Mus musculus A4gnt (Alpha-1,4-N-acetylglucosaminyltransferase) [Q14BT6]

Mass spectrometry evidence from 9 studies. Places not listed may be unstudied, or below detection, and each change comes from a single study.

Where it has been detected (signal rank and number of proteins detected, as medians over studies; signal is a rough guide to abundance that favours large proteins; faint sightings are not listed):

- large intestine; rank 300 of 7300 (1 study)
- tear fluid; rank 370 of 1100 (2 studies, 130 to 600)
- colon epithelial cells; rank 2500 of 4700 (1 study)
- gastric epithelial cells; rank 2500 of 4400 (1 study)
- stomach; rank 3300 of 7700 (3 studies, 240 to 5400)
- Paneth cells; rank 2800 of 4600 (1 study)
- intestinal epithelial cells; rank 3600 of 7300 (1 study)
- Paneth cells (Mus musculus with Salmonella enterica); rank 2900 of 4600 (1 study)

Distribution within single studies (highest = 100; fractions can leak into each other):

- liver 100, kidney 60, stomach 47, spleen 41, down to large intestine 31

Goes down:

- tears of adult male mice; corneal abrasion (18 h) vs basal, in Pax6+/- mutant mice: 1.8× (n=5)
- tear fluid of C57BL/6 mice; female vs male, in young mice: quantified only in young male (n=9)
- tear fluid of C57BL/6 mice; female vs male, in aged mice: quantified only in aged male (n=9)